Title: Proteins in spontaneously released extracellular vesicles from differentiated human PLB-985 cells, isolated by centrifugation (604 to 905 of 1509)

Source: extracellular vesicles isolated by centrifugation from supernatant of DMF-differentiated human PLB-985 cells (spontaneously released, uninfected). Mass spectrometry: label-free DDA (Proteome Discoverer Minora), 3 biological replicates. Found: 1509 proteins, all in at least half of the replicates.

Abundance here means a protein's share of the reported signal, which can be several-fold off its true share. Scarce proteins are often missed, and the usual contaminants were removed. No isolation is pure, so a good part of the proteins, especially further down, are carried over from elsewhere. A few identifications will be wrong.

rank,symbol,amount (ppm),found in,annotated in
604,ARF4,140,3/3,Golgi and membrane
605,PRKDC,140,3/3,nucleus and nucleolus
606,RPL23,140,3/3,cytoplasm
607,PSMD13,140,3/3,
608,DLD,140,3/3,mitochondrion and nucleus
609,NARS1,140,3/3,cytoplasm
610,SNRNP70,140,3/3,nucleus and nucleoplasm
611,PSMB9,140,3/3,
612,ATP5PO,140,3/3,mitochondrion
613,CSTB,130,3/3,cytoplasm and nucleus
614,RALA,130,3/3,cell membrane and cleavage furrow
615,DCXR,130,3/3,
616,EPB41,130,3/3,
617,PSTPIP1,130,3/3,
618,FARSB,130,3/3,cytoplasm
619,PPA1,130,3/3,cytoplasm
620,SF3B3,130,3/3,nucleus
621,NT5C2,130,3/3,
622,NAP1L1,130,3/3,
623,RAB8B,130,3/3,
624,ARF5,130,3/3,Golgi and cytoplasm
625,CSK,130,3/3,cytoplasm and cell membrane
626,ERP44,130,3/3,endoplasmic reticulum
627,CKMT1A,130,3/3,mitochondrion
628,AP2A1,130,3/3,cell membrane and membrane
629,QDPR,130,3/3,
630,CD55,130,3/3,
631,LST1,130,3/3,membrane and Golgi
632,LTB4R,130,3/3,cell membrane
633,NNT,130,3/3,mitochondrion
634,SNRNP200,130,3/3,nucleus
635,COPB2,120,3/3,
636,DNAJB11,120,3/3,endoplasmic reticulum
637,ST13P4,120,3/3,cytoplasm
638,RPL21,120,3/3,
639,CNN2,120,3/3,
640,PCBP1,120,3/3,nucleus and cytoplasm
641,NAPA,120,3/3,cell membrane
642,TRIM25,120,3/3,cytoplasm and stress granule
643,CDC37,120,3/3,cytoplasm
644,EIF3L,120,3/3,cytoplasm
645,ACAT1,120,3/3,
646,EIF2S3,120,3/3,cytoplasm and cytosol
647,DDT,120,3/3,cytoplasm
648,SEPTIN7,120,3/3,
649,SNTB1,120,3/3,cell membrane and sarcolemma
650,MYDGF,120,3/3,secreted and endoplasmic reticulum
651,CD4,120,3/3,cell membrane
652,ZYX,120,3/3,
653,RPS26,120,3/3,cytoplasm and cytosol
654,RTN4,120,3/3,
655,AHCYL1,120,3/3,endoplasmic reticulum and cytoplasm
656,RHOF,120,3/3,cell membrane and cytoplasm
657,MESD,120,3/3,endoplasmic reticulum
658,ARL6IP5,120,3/3,endoplasmic reticulum and cell membrane
659,DNAJC13,120,3/3,early endosome and early endosome membrane
660,PSMC3,120,3/3,cytoplasm and nucleus
661,PARP1,120,3/3,chromosome and nucleus
662,SH3BGRL3,110,3/3,
663,PRKCD,110,3/3,cytoplasm and perinuclear region
664,ARRDC1,110,3/3,cell membrane
665,ASAH1,110,3/3,
666,CAPNS1,110,3/3,cytoplasm and cell membrane
667,TBC1D10B,110,3/3,cytoplasm and cell membrane
668,MANBA,110,3/3,lysosome
669,ACP3,110,3/3,secreted and cell membrane
670,ACTR1A,110,3/3,cytoplasm and cytoskeleton
671,GYG1,110,3/3,cytoplasm and nucleus
672,EFTUD2,110,3/3,nucleus
673,CIB1,110,3/3,membrane and cell membrane
674,VAPA,110,3/3,endoplasmic reticulum and cell membrane
675,LSS,110,3/3,endoplasmic reticulum
676,ATP11A,110,3/3,
677,RPS17,110,3/3,
678,RPS24,110,3/3,
679,PRKAR2A,110,3/3,cytoplasm and cell membrane
680,CACYBP,110,3/3,nucleus and cytoplasm
681,NAPRT,110,3/3,cytoplasm and cytosol
682,SLC25A3,110,3/3,
683,SNRPG,110,3/3,
684,GOLGA7,110,3/3,Golgi
685,ESYT1,110,3/3,endoplasmic reticulum and cell membrane
686,SNRPD3,110,3/3,cytoplasm and cytosol
687,RPL35,100,3/3,cytoplasm
688,SNRPD1,100,3/3,cytoplasm and cytosol
689,HNRNPAB,100,3/3,
690,VNN2,100,3/3,cell membrane
691,HSD17B4,100,3/3,peroxisome
692,SLC25A5,100,3/3,mitochondrion and membrane
693,PPP2CB,100,3/3,cytoplasm and nucleus
694,MANF,100,3/3,secreted and endoplasmic reticulum
695,VTA1,100,3/3,
696,RPLP2,100,3/3,
697,SLC25A1,100,3/3,mitochondrion
698,PLCB3,100,3/3,cytoplasm and membrane
699,NAGA,100,3/3,lysosome
700,DOCK8,100,3/3,cytoplasm and cell membrane
701,PDHB,100,3/3,mitochondrion
702,SACM1L,100,3/3,
703,ARHGEF1,100,3/3,cytoplasm and membrane
704,C16orf54,100,3/3,membrane
705,UNC13D,100,3/3,cytoplasm and membrane
706,EIF3E,100,3/3,
707,SRSF3,100,3/3,
708,FLOT2,100,3/3,cell membrane and membrane
709,GALK1,100,3/3,
710,SLK,99,3/3,cytoplasm
711,NAP1L4,98,3/3,nucleus and cytoplasm
712,RAB2A,98,3/3,endoplasmic reticulum and melanosome
713,DOCK2,98,3/3,endomembrane system and cytoplasm
714,NADSYN1,98,3/3,
715,ATP2B1,97,3/3,cell membrane and basolateral cell membrane
716,RCC2,96,3/3,nucleus and nucleolus
717,TXNDC5,95,3/3,endoplasmic reticulum
718,COX4I1,95,3/3,mitochondrion
719,PSMC2,95,3/3,cytoplasm
720,LASP1,95,3/3,cytoplasm and cell cortex
721,TMBIM1,95,3/3,
722,SLC7A5,94,3/3,apical cell membrane and cell membrane
723,PEF1,94,3/3,cytoplasm and endoplasmic reticulum
724,AP2B1,93,3/3,cell membrane and membrane
725,BROX,92,3/3,nucleus
726,ELAVL1,92,3/3,cytoplasm and nucleus
727,SEPTIN11,92,3/3,
728,RPL22,92,3/3,cytoplasm
729,RAB21,92,3/3,endoplasmic reticulum and Golgi
730,KIF5B,92,3/3,cytoplasm and cytoskeleton
731,ARHGAP45,91,3/3,cytoplasm and cell projection
732,Uncharacterized,91,3/3,
733,PRMT1,91,3/3,
734,ERH,91,3/3,nucleus
735,GART,91,3/3,
736,MCM7,91,3/3,nucleus and chromosome
737,KIF4A,90,3/3,nucleus and cytoplasm
738,ENG,90,3/3,cell membrane
739,PEPD,90,3/3,
740,USP14,90,3/3,cytoplasm and cell membrane
741,RPS15A,90,3/3,
742,IMMT,89,3/3,mitochondrion
743,ICAM1,89,3/3,membrane
744,ACO2,88,3/3,
745,HDGF,88,3/3,nucleus and cytoplasm
746,EIF2S1,88,3/3,cytoplasm and stress granule
747,TYROBP,88,3/3,
748,STX11,88,3/3,membrane and Golgi
749,MAPRE1,88,3/3,cytoplasm and cytoskeleton
750,PYCARD,87,3/3,cytoplasm and inflammasome
751,SLC44A1,87,3/3,cell membrane and mitochondrion
752,DDX3X,87,3/3,cell membrane and nucleus
753,RTCB,86,3/3,nucleus and cytoplasm
754,TMOD3,86,3/3,cytoplasm and cytoskeleton
755,EIF4A3,86,3/3,nucleus and cytoplasm
756,ADH5,86,3/3,cytoplasm
757,PLEC,86,3/3,cytoplasm and cytoskeleton
758,CPNE2,85,3/3,cytoplasm and nucleus
759,UBE2M,85,3/3,
760,RPN2,84,3/3,endoplasmic reticulum
761,ECHS1,84,3/3,mitochondrion
762,NME3,84,3/3,mitochondrion and cytoplasm
763,KIF14,84,3/3,nucleus and cytoplasm
764,LYPLA1,84,3/3,
765,NAGK,84,3/3,
766,PDHA1,83,3/3,mitochondrion
767,AP1B1,83,3/3,Golgi and cytoplasmic vesicle
768,RAB1B,83,3/3,cytoplasm and membrane
769,PLEK,82,3/3,
770,SYPL1,82,3/3,cytoplasmic vesicle membrane and melanosome
771,EEF1B2,82,3/3,
772,HNRNPD,82,3/3,
773,DBNL,82,3/3,cytoplasm and cytoskeleton
774,PLCB2,82,3/3,
775,VAV1,81,3/3,
776,SRP9,81,3/3,cytoplasm
777,HNRNPUL1,81,3/3,
778,STMN1,80,3/3,cytoplasm and cytoskeleton
779,OTUB1,80,3/3,
780,SIRPB1,80,3/3,cell membrane
781,CSNK2A1,79,3/3,
782,NCSTN,79,3/3,membrane and cytoplasmic vesicle membrane
783,SNRPB,79,3/3,cytoplasm and cytosol
784,LAMTOR1,79,3/3,lysosome and late endosome membrane
785,PDCD10,79,3/3,
786,DNAJC3,78,3/3,endoplasmic reticulum
787,CTSS,78,3/3,lysosome and secreted
788,GNG10,78,3/3,cell membrane
789,PREP,78,3/3,cytoplasm
790,KHDRBS1,78,3/3,nucleus and cytoplasm
791,PSME1,78,3/3,
792,RAB6A,77,3/3,Golgi and cytoplasmic vesicle
793,UQCRC1,77,3/3,mitochondrion
794,ANO6,77,3/3,cell membrane
795,ANTXR2,77,3/3,cell membrane and endoplasmic reticulum
796,LSM6,76,3/3,cytoplasm and nucleus
797,COLGALT1,76,3/3,endoplasmic reticulum
798,SRSF2,76,3/3,
799,CMTM6,75,3/3,cell membrane and early endosome membrane
800,C4BPA,75,3/3,secreted
801,MAT2B,75,3/3,
802,UPF1,74,3/3,cytoplasm and p-body
803,COPS4,74,3/3,
804,SYNCRIP,74,3/3,
805,SRSF7,73,3/3,nucleus and cytoplasm
806,APRT,73,3/3,cytoplasm
807,HSD17B10,73,3/3,mitochondrion
808,HPRT1,72,3/3,cytoplasm
809,SLC1A4,72,3/3,membrane and melanosome
810,ELMO1,72,3/3,cytoplasm and cell membrane
811,PEDS1-UBE2V1,72,3/3,
812,SRGAP2,72,3/3,cell membrane and cell projection
813,UQCRC2,71,3/3,mitochondrion
814,RAB3D,71,3/3,cell membrane
815,VBP1,71,3/3,cytoplasm and nucleus
816,PPP2R2A,71,3/3,
817,CS,71,3/3,mitochondrion
818,PRAM1,71,3/3,
819,FLII,71,3/3,nucleus and cytoplasm
820,VPS26A,70,3/3,
821,PTGES3,70,3/3,
822,ACADM,70,3/3,
823,TXNIP,70,3/3,cytoplasm and nucleus
824,CSE1L,70,3/3,cytoplasm and nucleus
825,CD46,69,3/3,cytoplasmic vesicle and secretory vesicle
826,VPS29,69,3/3,
827,ADA,68,3/3,
828,RNASET2,68,3/3,
829,CD86,68,3/3,cell membrane
830,LILRB2,68,3/3,cell membrane
831,SRP14,68,3/3,cytoplasm
832,AP2S1,67,3/3,
833,RBMX,67,3/3,
834,HSD17B11,66,3/3,endoplasmic reticulum and lipid droplet
835,PSMD11,66,3/3,nucleus and cytoplasm
836,LRR,66,3/3,
837,PAK2,66,3/3,cytoplasm and nucleus
838,DHRS7,66,3/3,endoplasmic reticulum
839,MYO5A,65,3/3,
840,PRPF8,65,3/3,nucleus
841,TMED2,65,3/3,cytoplasmic vesicle membrane and cytoplasmic vesicle
842,EIF3C,65,3/3,cytoplasm
843,LAMTOR4,65,3/3,
844,ACP1,65,3/3,cytoplasm
845,MINK1,65,3/3,cytoplasm and postsynaptic density
846,PTPRA,64,3/3,cell membrane and cell junction
847,DERA,64,3/3,cytoplasm and cytoplasmic granule
848,ARRB1,64,3/3,cytoplasm and nucleus
849,DEK,63,3/3,
850,NACA,63,3/3,
851,EIF3B,63,3/3,cytoplasm and stress granule
852,BPI,63,3/3,secreted and cytoplasmic granule membrane
853,SMC3,63,3/3,nucleus and chromosome
854,LGALS1,63,3/3,secreted and extracellular space
855,BUB3,63,3/3,nucleus and chromosome
856,HK2,62,3/3,
857,GSTK1,62,3/3,
858,VDAC3,62,2/3,mitochondrion and membrane
859,PSMD7,62,3/3,
860,PPP3CA,61,3/3,cytoplasm and cell membrane
861,EIF3D,61,3/3,cytoplasm
862,CAD,61,3/3,cytoplasm and nucleus
863,PRPF19,61,3/3,nucleus and nucleoplasm
864,PADI4,61,3/3,cytoplasm and nucleus
865,AKR1A1,61,3/3,cytoplasm and cytosol
866,SKAP2,60,3/3,cytoplasm
867,MOGS,60,3/3,
868,ECI1,60,3/3,mitochondrion
869,IGF2BP1,59,3/3,nucleus and cytoplasm
870,HCLS1,59,3/3,membrane and cytoplasm
871,GSPT1,59,3/3,
872,ARCN1,59,3/3,cytoplasm and Golgi
873,PSMD14,59,3/3,
874,ALCAM,59,3/3,cell membrane and cell projection
875,ARHGAP25,58,3/3,
876,TMED9,58,3/3,endoplasmic reticulum and Golgi
877,VDAC2,57,3/3,
878,QARS1,57,3/3,
879,TCIRG1,57,3/3,membrane
880,SIGLEC9,57,3/3,membrane
881,CORO1B,57,3/3,cytoplasm and cytoskeleton
882,STK4,56,3/3,cytoplasm and nucleus
883,ATP5F1D,56,3/3,mitochondrion
884,PCBP2,56,3/3,
885,BIN2,55,3/3,cytoplasm and cell projection
886,RPS15,55,3/3,
887,CHMP4A,55,3/3,cytoplasmic vesicle membrane and late endosome membrane
888,RPL36A,55,3/3,
889,ALDH3B1,54,3/3,cell membrane
890,CTSA,54,3/3,lysosome
891,ATP5PB,54,3/3,mitochondrion
892,ABRACL,54,3/3,
893,COPB1,53,3/3,cytoplasm and Golgi
894,PPT1,53,3/3,
895,ATP6V1G1,53,3/3,apical cell membrane
896,PRKAR1A,53,3/3,cell membrane
897,LAT2,53,3/3,cell membrane
898,BCAT2,53,3/3,
899,SNU13,52,3/3,
900,MTDH,52,3/3,endoplasmic reticulum and nucleus
901,HNRNPR,52,3/3,
902,CTDSP1,52,3/3,
903,RPS10,52,3/3,cytoplasm and nucleus
904,PSMC6,52,3/3,
905,AP1G1,51,3/3,Golgi and cytoplasmic vesicle